# Lipids detected in negative ion mode in peripheral blood serum of chow-fed cynomolgus macaques

Peripheral blood was drawn at necropsy from fasted, healthy male cynomolgus macaques about 18 years old that were fed standard chow. Serum was separated and extracted with MTBE/methanol. Lipids were then measured by targeted LC-MS/MS in negative ion mode.

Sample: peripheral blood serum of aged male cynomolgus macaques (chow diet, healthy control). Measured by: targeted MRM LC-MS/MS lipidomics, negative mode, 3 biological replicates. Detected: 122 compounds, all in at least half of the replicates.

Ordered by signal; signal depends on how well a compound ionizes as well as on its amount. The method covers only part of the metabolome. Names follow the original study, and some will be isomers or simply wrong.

- LPC 16:0/0:0
- LPC 18:0/0:0
- PE 16:0_18:2
- FA 12:0
- FA 10:0
- FA 18:0
- PS 18:2_18:2
- PI 18:2_18:0
- PC 18:0/18:1
- FA 13:0
- PE 16:0_18:1
- FA 16:0
- FA 20:4
- PC 16:0/20:3
- PS 16:0_20:4
- LPE 0:0/18:1
- FA 14:0
- PE 20:4_18:0
- PE 22:6/16:0
- FA 18:2
- LPC 20:3
- FA 18:1
- FA 8:0
- LPC 20:4
- PG 18:1/16:1
- PE 22:6/18:0
- PI 18:0_20:4
- FA 17:0
- FA 15:0
- FA 16:1
- PC 16:0/18:3
- PG 18:2_16:0
- PE 18:1/20:4
- PE 16:0/20:3
- PE 18:2/18:2
- PS 18:1_20:4
- PS 18:0_18:2
- PS 22:6_16:0
- 12-HETE
- LPI 14:1
- PI 18:0_20:3
- PS 18:0_20:4
- PS 20:4_18:2
- FA 20:5
- PC 18:0/20:2
- 15-OxoETE
- PC 16:0/20:2
- FA 4:0
- PC 16:0/14:0
- PE 18:0/18:3
- PE 16:1/16:0
- PG 18:2_18:0
- PS 18:2_20:0
- PGE3
- PC 16:1_18:1
- PI 16:0_16:0
- PC 18:0/18:3
- PG 16:0_18:1
- FA 18:3
- PI 16:0_20:4
- PS 18:0_18:1
- LPE 18:3
- PC 20:5_18:0
- PS 20:4_20:0
- PC 14:0/18:1
- PC 18:2/20:2
- PE 16:1_18:2
- FA 17:1
- FA 24:4
- PC 20:3_18:1
- PC 18:0/14:1
- FA 16:2
- FA 20:2
- TXB2
- FA 24:6
- PE 16:0/20:5
- PC 16:1_18:0
- 12,13-EpOME
- PC 20:1_18:2
- PI 16:0_20:2
- PE 18:3_18:1
- PE 18:1/16:1
- PE 16:0_18:0
- PE 18:0/20:5
- PE 20:2_16:0
- PA 18:1_20:0
- PC 18:2/20:3
- TXB3
- PE 18:2/20:4
- 9,10-EpOME
- FA 22:5
- PG 18:0_18:1
- FA 22:4
- PS 18:0_20:3
- PE 16:0/22:4
- FA 20:1
- FA 20:3
- PGE2
- 9,10-DiHOME
- PS 18:1_22:6
- PE 20:5_18:1
- PI 16:0_22:6
- PC 20:4_16:1
- 11,12-EET
- LPE 0:0/20:1
- LPA 16:0
- PS 12:0_20:3
- PC 18:1/20:5
- LPE 20:2
- 11-HETE
- PG 16:0_20:2
- PC 18:2/20:5
- LPE 14:0
- LXB4
- PE 14:0/18:1
- PI 16:0_22:4
- PE 18:2/18:3
- PE 20:1_16:0
- PI 18:1_20:4
- FA 22:6
- PE 20:2/20:4  detected in 2 of 3
- PE 22:0/18:1

Because serum is prepared after clotting, platelet-derived eicosanoids such as 12-HETE can partly form in the tube.